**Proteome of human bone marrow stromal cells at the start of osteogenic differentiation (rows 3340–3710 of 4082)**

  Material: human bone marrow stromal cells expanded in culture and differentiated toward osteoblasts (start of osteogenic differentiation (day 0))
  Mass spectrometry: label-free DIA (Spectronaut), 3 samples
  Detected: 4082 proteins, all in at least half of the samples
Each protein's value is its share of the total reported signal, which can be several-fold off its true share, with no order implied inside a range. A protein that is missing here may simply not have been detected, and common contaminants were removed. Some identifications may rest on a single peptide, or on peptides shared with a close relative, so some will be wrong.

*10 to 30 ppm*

| Gene name | Protein name |
| --- | --- |
| AATF | Protein AATF |
| ABHD5 | 1-acylglycerol-3-phosphate O-acyltransferase ABHD5 |
| ABL1 | Tyrosine-protein kinase ABL1 |
| ACADS | Short-chain specific acyl-CoA dehydrogenase, mitochondrial |
| ACAN | Aggrecan core protein |
| ACOX3 | Peroxisomal acyl-coenzyme A oxidase 3 |
| ACSF3 | Malonate--CoA ligase ACSF3, mitochondrial |
| ACSS3 | Acyl-CoA synthetase short-chain family member 3, mitochondrial |
| ADAMTS2 | A disintegrin and metalloproteinase with thrombospondin motifs 2 |
| ADARB1 | Double-stranded RNA-specific editase 1 |
| ADPRH | ADP-ribosylhydrolase ARH1 |
| AFDN | Afadin |
| AGFG2 | Arf-GAP domain and FG repeat-containing protein 2 |
| AHCTF1 | Protein ELYS |
| AKAP8 | A-kinase anchor protein 8 |
| ALDH3B1 | Aldehyde dehydrogenase family 3 member B1 |
| ANAPC5 | Anaphase-promoting complex subunit 5 |
| ANKRD52 | Serine/threonine-protein phosphatase 6 regulatory ankyrin repeat subunit C |
| ANKS1A | Ankyrin repeat and SAM domain-containing protein 1A |
| AP4B1 | AP-4 complex subunit beta-1 |
| AP5Z1 | AP-5 complex subunit zeta-1 |
| APBB2 | Amyloid beta precursor protein binding family B member 2 |
| APOD | Apolipoprotein D |
| APOO | MICOS complex subunit MIC26 |
| ARHGEF40 | Rho guanine nucleotide exchange factor 40 |
| ARL8B | ADP-ribosylation factor-like protein 8B |
| ASCC1 | Activating signal cointegrator 1 complex subunit 1 |
| ATM | Serine-protein kinase ATM |
| B3GALT6 | Beta-1,3-galactosyltransferase 6 |
| BABAM1 | BRISC and BRCA1-A complex member 1 |
| BAG5 | BAG family molecular chaperone regulator 5 |
| BBS2 | BBSome complex member BBS2 |
| BCAS3 | BCAS3 microtubule associated cell migration factor |
| BICD2 | Protein bicaudal D homolog 2 |
| BID | BH3-interacting domain death agonist |
| BMP1 | Bone morphogenetic protein 1 |
| BRCC3 | Lys-63-specific deubiquitinase BRCC36 |
| BUD31 | Protein BUD31 homolog |
| CALCOCO2 | Calcium-binding and coiled-coil domain-containing protein 2 |
| CARD19 | Caspase recruitment domain-containing protein 19 |
| CCDC50 | Coiled-coil domain-containing protein 50 |
| CCNDBP1 | Cyclin-D1-binding protein 1 |
| CCPG1 | Cell cycle progression protein 1 |
| CD46 | Membrane cofactor protein |
| CDH13 | Cadherin-13 |
| CDK6 | Cyclin-dependent kinase 6 |
| CDKN2AIP | CDKN2A-interacting protein |
| CEMIP2 | Cell surface hyaluronidase CEMIP2 |
| CEP97 | Centrosomal protein of 97 kDa |
| CHCHD2P9/CHCHD2 | Putative coiled-coil-helix-coiled-coil-helix domain-containing protein CHCHD2P9, mitochondrial |
| CHERP | Calcium homeostasis endoplasmic reticulum protein |
| CHM | Rab proteins geranylgeranyltransferase component A 1 |
| CLU | Clusterin |
| CNBP | CCHC-type zinc finger nucleic acid binding protein |
| CNOT11 | CCR4-NOT transcription complex subunit 11 |
| CNOT6L/CNOT6 | CCR4-NOT transcription complex subunit 6-like |
| CNOT7 | CCR4-NOT transcription complex subunit 7 |
| CNPY3 | Protein canopy homolog 3 |
| COG1 | Conserved oligomeric Golgi complex subunit 1 |
| COL11A1 | Collagen alpha-1(XI) chain |
| COMMD8 | COMM domain-containing protein 8 |
| COMP | Cartilage oligomeric matrix protein |
| CORO2B | Coronin-2B |
| CORO7 | Coronin-7 |
| CPSF3 | Cleavage and polyadenylation specificity factor subunit 3 |
| CRYBG1 | Beta/gamma crystallin domain-containing protein 1 |
| CRYL1 | Lambda-crystallin homolog |
| CRYZL1 | Quinone oxidoreductase-like protein 1 |
| CSGALNACT2 | Chondroitin sulfate N-acetylgalactosaminyltransferase 2 |
| CSTF1 | Cleavage stimulation factor subunit 1 |
| CWC27 | Spliceosome-associated protein CWC27 homolog |
| CYP27A1 | Sterol 26-hydroxylase, mitochondrial |
| DAAM2 | Disheveled-associated activator of morphogenesis 2 |
| DAP3 | Small ribosomal subunit protein mS29 |
| DAPK3 | Death-associated protein kinase 3 |
| DCTN5 | Dynactin subunit 5 |
| DCUN1D3 | DCN1-like protein 3 |
| DDHD2 | Triacylglycerol hydrolase DDHD2 |
| DENND4C | DENN domain-containing protein 4C |
| DENR | Density-regulated protein |
| DFFA | DNA fragmentation factor subunit alpha |
| DGLUCY | D-glutamate cyclase, mitochondrial |
| DHRS7B | Dehydrogenase/reductase SDR family member 7B |
| DHX38 | Pre-mRNA-splicing factor ATP-dependent RNA helicase PRP16 |
| DIP2B | Disco-interacting protein 2 homolog B |
| DNAJB2 | DnaJ homolog subfamily B member 2 |
| DNAJC5 | DnaJ homolog subfamily C member 5 |
| DNTTIP2 | Deoxynucleotidyltransferase terminal-interacting protein 2 |
| DOHH | Deoxyhypusine hydroxylase |
| DPP8 | Dipeptidyl peptidase 8 |
| DPYD | Dihydropyrimidine dehydrogenase [NADP(+)] |
| DPYSL4 | Dihydropyrimidinase-related protein 4 |
| DSE | Dermatan-sulfate epimerase |
| ECE1 | Endothelin-converting enzyme 1 |
| ECI1 | Enoyl-CoA delta isomerase 1, mitochondrial |
| ELN | Elastin |
| ENPP4 | Bis(5'-adenosyl)-triphosphatase ENPP4 |
| ERMP1 | Endoplasmic reticulum metallopeptidase 1 |
| EXD2 | Exonuclease 3'-5' domain-containing protein 2 |
| FABP3 | Fatty acid-binding protein, heart |
| FADS3 | Fatty acid desaturase 3 |
| FAM177A1 | Protein FAM177A1 |
| FAM234A | Protein FAM234A |
| FAS | Tumor necrosis factor receptor superfamily member 6 |
| FBXL18 | F-box/LRR-repeat protein 18 |
| FECH | Ferrochelatase, mitochondrial |
| FMC1/LUC7L2 | Protein FMC1 homolog |
| FTSJ1 | tRNA (cytidine(32)/guanosine(34)-2'-O)-methyltransferase |
| GALNT3 | Polypeptide N-acetylgalactosaminyltransferase 3 |
| GAN | Gigaxonin |
| GATAD2A | Transcriptional repressor p66-alpha |
| GCC2 | GRIP and coiled-coil domain-containing protein 2 |
| GOLM2 | Protein GOLM2 |
| GPAM | Glycerol-3-phosphate acyltransferase 1, mitochondrial |
| GPHN | Gephyrin |
| GPR107 | Protein GPR107 |
| GPR180 | Integral membrane protein GPR180 |
| GPR89A/GPR89B | Golgi pH regulator A |
| GSTT2/GSTT2B | Glutathione S-transferase theta-2 |
| GTF2F1 | General transcription factor IIF subunit 1 |
| H2AZ1/H2AZ2 | Histone H2A.Z |
| HABP4 | Intracellular hyaluronan-binding protein 4 |
| HACL1 | 2-hydroxyacyl-CoA lyase 1 |
| HDAC6 | Protein deacetylase HDAC6 |
| HDAC7 | Histone deacetylase 7 |
| HEATR3 | HEAT repeat-containing protein 3 |
| HECTD3 | E3 ubiquitin-protein ligase HECTD3 |
| HERC1 | Probable E3 ubiquitin-protein ligase HERC1 |
| HMGA1 | High mobility group protein HMG-I/HMG-Y |
| HPF1 | Histone PARylation factor 1 |
| HYCC1 | Hyccin |
| IFI35 | Interferon-induced 35 kDa protein |
| IFT140 | Intraflagellar transport protein 140 homolog |
| IGF2BP1 | Insulin-like growth factor 2 mRNA-binding protein 1 |
| INPP1 | Inositol polyphosphate 1-phosphatase |
| IRAK1 | Interleukin-1 receptor-associated kinase 1 |
| ITGBL1 | Integrin beta-like protein 1 |
| ITPK1 | Inositol-tetrakisphosphate 1-kinase |
| ITPRID2 | Protein ITPRID2 |
| ITPRIP | Inositol 1,4,5-trisphosphate receptor-interacting protein |
| ITPRIPL2 | Inositol 1,4,5-trisphosphate receptor-interacting protein-like 2 |
| ITSN1 | Intersectin-1 |
| KANK1 | KN motif and ankyrin repeat domain-containing protein 1 |
| KIF3B | Kinesin-like protein KIF3B |
| KIF7 | Kinesin-like protein KIF7 |
| KIFAP3 | Kinesin-associated protein 3 |
| KRT18 | Keratin, type I cytoskeletal 18 |
| KTI12 | Protein KTI12 homolog |
| LACC1 | Purine nucleoside phosphorylase LACC1 |
| LARP4 | La-related protein 4 |
| LARP6 | La-related protein 6 |
| LDLR | Low-density lipoprotein receptor |
| LDLRAP1 | Low density lipoprotein receptor adapter protein 1 |
| LIN7C | Protein lin-7 homolog C |
| LOXL1 | Lysyl oxidase homolog 1 |
| LOXL4 | Lysyl oxidase homolog 4 |
| LPCAT2 | Lysophosphatidylcholine acyltransferase 2 |
| LRRC32 | Transforming growth factor beta activator LRRC32 |
| LRRC57 | Leucine-rich repeat-containing protein 57 |
| LRWD1 | Leucine-rich repeat and WD repeat-containing protein 1 |
| LTN1 | E3 ubiquitin-protein ligase listerin |
| LUC7L | Putative RNA-binding protein Luc7-like 1 |
| LYPLAL1 | Lysophospholipase-like protein 1 |
| MAEA | E3 ubiquitin-protein transferase MAEA |
| MAN2A2 | Alpha-mannosidase 2x |
| MAOA | Amine oxidase [flavin-containing] A |
| MAP3K7 | Mitogen-activated protein kinase kinase kinase 7 |
| MAP4K5 | Mitogen-activated protein kinase kinase kinase kinase 5 |
| MAPK10 | Stress-activated protein kinase JNK |
| MCCC1 | Methylcrotonoyl-CoA carboxylase subunit alpha, mitochondrial |
| ME3 | NADP-dependent malic enzyme, mitochondrial |
| MECP2 | Methyl-CpG-binding protein 2 |
| MFN2 | Mitofusin-2 |
| MGLL | Monoglyceride lipase |
| MGMT | Methylated-DNA--protein-cysteine methyltransferase |
| MINK1 | Misshapen-like kinase 1 |
| MLST8 | Target of rapamycin complex subunit LST8 |
| MMAB | Corrinoid adenosyltransferase MMAB |
| MORC2 | ATPase MORC2 |
| MPI | Mannose-6-phosphate isomerase |
| MT-CO3 | Cytochrome c oxidase subunit 3 |
| MTA1 | Metastasis-associated protein MTA1 |
| MXRA5 | Matrix-remodeling-associated protein 5 |
| NADSYN1 | Glutamine-dependent NAD(+) synthetase |
| NCAPD2 | Condensin complex subunit 1 |
| NCAPG | Condensin complex subunit 3 |
| NELFB | Negative elongation factor B |
| NEO1 | Neogenin |
| NF1 | Neurofibromin |
| NFKBIB | NF-kappa-B inhibitor beta |
| NFYC | Nuclear transcription factor Y subunit gamma |
| NHERF2 | Na(+)/H(+) exchange regulatory cofactor NHE-RF2 |
| NHLRC3 | NHL repeat-containing protein 3 |
| NME3 | Nucleoside diphosphate kinase 3 |
| NMRAL1 | NmrA-like family domain-containing protein 1 |
| NOLC1 | Nucleolar and coiled-body phosphoprotein 1 |
| NRBP2 | Nuclear receptor-binding protein 2 |
| NT5DC1 | 5'-nucleotidase domain-containing protein 1 |
| NT5DC3 | 5'-nucleotidase domain-containing protein 3 |
| NTPCR | Cancer-related nucleoside-triphosphatase |
| NUDT2 | Bis(5'-nucleosyl)-tetraphosphatase [asymmetrical] |
| NUDT9 | ADP-ribose pyrophosphatase, mitochondrial |
| NUP35 | Nucleoporin NUP35 |
| NUP37 | Nucleoporin Nup37 |
| NUP50 | Nuclear pore complex protein Nup50 |
| NUP58 | Nucleoporin p58/p45 |
| OSBPL11 | Oxysterol-binding protein-related protein 11 |
| OSBPL1A | Oxysterol-binding protein-related protein 1 |
| OXR1 | Oxidation resistance protein 1 |
| P2RX4 | P2X purinoceptor 4 |
| PAF1 | RNA polymerase II-associated factor 1 homolog |
| PARD3B | Partitioning defective 3 homolog B |
| PARP9 | Protein mono-ADP-ribosyltransferase PARP9 |
| PAXBP1 | PAX3- and PAX7-binding protein 1 |
| PDE1C | Dual specificity calcium/calmodulin-dependent 3',5'-cyclic nucleotide phosphodiesterase 1C |
| PDXP | Chronophin |
| PFDN5 | Prefoldin subunit 5 |
| PHKG2 | Phosphorylase b kinase gamma catalytic chain, liver/testis isoform |
| PIK3C2A | Phosphatidylinositol 4-phosphate 3-kinase C2 domain-containing subunit alpha |
| PIK3R2 | Phosphatidylinositol 3-kinase regulatory subunit beta |
| PIP4K2C | Phosphatidylinositol 5-phosphate 4-kinase type-2 gamma |
| PIR | Pirin |
| PLCB4 | 1-phosphatidylinositol 4,5-bisphosphate phosphodiesterase beta-4 |
| PLXNA3 | Plexin-A3 |
| POGZ | Pogo transposable element with ZNF domain |
| PPIL3 | Peptidyl-prolyl cis-trans isomerase-like 3 |
| PPIL4 | Peptidyl-prolyl cis-trans isomerase-like 4 |
| PPM1A | Protein phosphatase 1A |
| PPM1B | Protein phosphatase 1B |
| PPP1R10 | Serine/threonine-protein phosphatase 1 regulatory subunit 10 |
| PPP1R21 | Protein phosphatase 1 regulatory subunit 21 |
| PPP1R37 | Protein phosphatase 1 regulatory subunit 37 |
| PPP1R9B | Neurabin-2 |
| PPP2R5A | Serine/threonine-protein phosphatase 2A 56 kDa regulatory subunit alpha isoform |
| PPP6R1 | Serine/threonine-protein phosphatase 6 regulatory subunit 1 |
| PRMT3 | Protein arginine N-methyltransferase 3 |
| PRPF3 | U4/U6 small nuclear ribonucleoprotein Prp3 |
| PSMB9 | Proteasome subunit beta type-9 |
| PTPN14 | Tyrosine-protein phosphatase non-receptor type 14 |
| PTPRD/PTPRS | Receptor-type tyrosine-protein phosphatase delta |
| PTPRG | Receptor-type tyrosine-protein phosphatase gamma |
| PTPRK | Receptor-type tyrosine-protein phosphatase kappa |
| PUS1 | Pseudouridylate synthase 1 homolog |
| PWP2 | Periodic tryptophan protein 2 homolog |
| QSOX2 | Sulfhydryl oxidase 2 |
| RAB12 | Ras-related protein Rab-12 |
| RANBP6 | Ran-binding protein 6 |
| RAPGEF2 | Rap guanine nucleotide exchange factor 2 |
| RASAL2 | Ras GTPase-activating protein nGAP |
| RAVER1 | Ribonucleoprotein PTB-binding 1 |
| RBM15 | RNA-binding protein 15 |
| RBM19 | Probable RNA-binding protein 19 |
| RBM26 | RNA-binding protein 26 |
| RBM42 | RNA-binding protein 42 |
| RBPMS | RNA-binding protein with multiple splicing |
| RELCH | RAB11-binding protein RELCH |
| RINT1 | RAD50-interacting protein 1 |
| RNASET2 | Ribonuclease T2 |
| RND3 | Rho-related GTP-binding protein RhoE |
| RNF20 | E3 ubiquitin-protein ligase BRE1A |
| RNF214 | RING finger protein 214 |
| RNGTT | mRNA-capping enzyme |
| RPRD1A | Regulation of nuclear pre-mRNA domain-containing protein 1A |
| RPRD2 | Regulation of nuclear pre-mRNA domain-containing protein 2 |
| RWDD4 | RWD domain-containing protein 4 |
| S100A8 | Protein S100-A8 |
| SACS | Sacsin |
| SAMD4A | Protein Smaug homolog 1 |
| SAMD4B | Protein Smaug homolog 2 |
| SAMD9L | Sterile alpha motif domain-containing protein 9-like |
| SCARF2 | Scavenger receptor class F member 2 |
| SCIN | Scinderin |
| SCUBE3 | Signal peptide, CUB and EGF-like domain-containing protein 3 |
| SDC4 | Syndecan-4 |
| SEC14L2 | SEC14-like protein 2 |
| SEL1L3 | Protein sel-1 homolog 3 |
| SELENOM | Selenoprotein M |
| SELENOO | Protein adenylyltransferase SelO, mitochondrial |
| SENP3 | Sentrin-specific protease 3 |
| SERAC1 | Protein SERAC1 |
| SERPINF1 | Pigment epithelium-derived factor |
| SFT2D2 | Vesicle transport protein SFT2B |
| SH3D19 | SH3 domain-containing protein 19 |
| SHMT1 | Serine hydroxymethyltransferase, cytosolic |
| SIAE | Sialate O-acetylesterase |
| SIN3A | Paired amphipathic helix protein Sin3a |
| SKIC8 | Superkiller complex protein 8 |
| SLC12A5/SLC12A7 | Solute carrier family 12 member 5 |
| SLC15A4 | Solute carrier family 15 member 4 |
| SLC27A3 | Long-chain fatty acid transport protein 3 |
| SLC36A1 | Proton-coupled amino acid transporter 1 |
| SLC4A7 | Sodium bicarbonate cotransporter 3 |
| SLMAP | Sarcolemmal membrane-associated protein |
| SMC3 | Structural maintenance of chromosomes protein 3 |
| SMG9 | Nonsense-mediated mRNA decay factor SMG9 |
| SMPD4 | Sphingomyelin phosphodiesterase 4 |
| SMURF2 | E3 ubiquitin-protein ligase SMURF2 |
| SNX7 | Sorting nexin-7 |
| SORBS1 | Sorbin and SH3 domain-containing protein 1 |
| SOS1 | Son of sevenless homolog 1 |
| SPG21 | Maspardin |
| SPHK2 | Sphingosine kinase 2 |
| SPRYD7 | SPRY domain-containing protein 7 |
| SRA1 | Steroid receptor RNA activator 1 |
| SRP19 | Signal recognition particle 19 kDa protein |
| STK11IP | Serine/threonine-protein kinase 11-interacting protein |
| STK25 | Serine/threonine-protein kinase 25 |
| STON1 | Stonin-1 |
| STX2 | Syntaxin-2 |
| STX4 | Syntaxin-4 |
| SYAP1 | Synapse-associated protein 1 |
| SYNE3 | Nesprin-3 |
| SYNPO | Synaptopodin |
| TANC1 | Protein TANC1 |
| TARS2 | Threonine--tRNA ligase, mitochondrial |
| TBC1D22A | TBC1 domain family member 22A |
| TBC1D4 | TBC1 domain family member 4 |
| TBCK | TBC domain-containing protein kinase-like protein |
| TEX2 | Testis-expressed protein 2 |
| THOC6 | THO complex subunit 6 |
| TIMM50 | Mitochondrial import inner membrane translocase subunit TIM50 |
| TMEM120A | Transmembrane protein 120A |
| TMEM168 | Transmembrane protein 168 |
| TMT1A | Thiol S-methyltransferase TMT1A |
| TNFAIP2 | Tumor necrosis factor alpha-induced protein 2 |
| TOMM22 | Mitochondrial import receptor subunit TOM22 homolog |
| TOP2A | DNA topoisomerase 2-alpha |
| TPD52L1 | Tumor protein D53 |
| TPST2 | Protein-tyrosine sulfotransferase 2 |
| TRADD | Tumor necrosis factor receptor type 1-associated DEATH domain protein |
| TRAPPC10 | Trafficking protein particle complex subunit 10 |
| TRAPPC11 | Trafficking protein particle complex subunit 11 |
| TRIM22 | E3 ubiquitin-protein ligase TRIM22 |
| TRMT11 | tRNA (guanine(10)-N(2))-methyltransferase TRMT11 |
| TRMT6 | tRNA (adenine(58)-N(1))-methyltransferase non-catalytic subunit TRM6 |
| TSC22D4 | TSC22 domain family protein 4 |
| TTC38 | Tetratricopeptide repeat protein 38 |
| TTC39C | Tetratricopeptide repeat protein 39C |
| TUBB2B | Tubulin beta-2B chain |
| TUBGCP2 | Gamma-tubulin complex component 2 |
| TXNIP | Thioredoxin-interacting protein |
| UBASH3B | Ubiquitin-associated and SH3 domain-containing protein B |
| UBE2G1 | Ubiquitin-conjugating enzyme E2 G1 |
| UBE2O | (E3-independent) E2 ubiquitin-conjugating enzyme |
| UBE3A | Ubiquitin-protein ligase E3A |
| UBL4A | Ubiquitin-like protein 4A |
| UBR2 | E3 ubiquitin-protein ligase UBR2 |
| UBR3 | E3 ubiquitin-protein ligase UBR3 |
| UBXN7 | UBX domain-containing protein 7 |
| UEVLD | Ubiquitin-conjugating enzyme E2 variant 3 |
| UNC5B | Netrin receptor UNC5B |
| UQCRQ | Cytochrome b-c1 complex subunit 8 |
| URB1 | Nucleolar pre-ribosomal-associated protein 1 |
| USP19 | Ubiquitin carboxyl-terminal hydrolase 19 |
| USP4 | Ubiquitin carboxyl-terminal hydrolase 4 |
| VPS39 | Vam6/Vps39-like protein |
| VPS50 | Syndetin |
| VPS8 | Vacuolar protein sorting-associated protein 8 homolog |
| WDR48 | WD repeat-containing protein 48 |
| WDR5 | WD repeat-containing protein 5 |
| WTAP | Pre-mRNA-splicing regulator WTAP |
| YTHDC1 | YTH domain-containing protein 1 |
| ZBTB8OS | Protein archease |
| ZC3H11A | Zinc finger CCCH domain-containing protein 11A |
| ZC3HAV1L | Zinc finger CCCH-type antiviral protein 1-like |
| ZDHHC5 | Palmitoyltransferase ZDHHC5 |
| ZFYVE19 | Abscission/NoCut checkpoint regulator |
| ZMYND8 | MYND-type zinc finger-containing chromatin reader ZMYND8 |
| ZNF512 | Zinc finger protein 512 |
| ZNF579 | Zinc finger protein 579 |
| ZZEF1 | Zinc finger ZZ-type and EF-hand domain-containing protein 1 |